== Gallus gallus Uncharacterized protein (NOVA1) ==

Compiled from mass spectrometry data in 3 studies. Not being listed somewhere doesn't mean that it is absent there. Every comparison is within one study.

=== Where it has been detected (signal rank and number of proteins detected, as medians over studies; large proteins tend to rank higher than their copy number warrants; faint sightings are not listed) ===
- brain [#650 of 6300 (1 study)]
- chondrogenic micromass culture [#1800 of 5900 (1 study)]
- midbrain [#3300 of 5800 (1 study)]

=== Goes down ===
- day 15 vs day 1 of chondrogenic culture, in chondrogenic micromass cultures from chicken embryonic limb bud chondroprogenitor cells: 2.7-fold (n=3)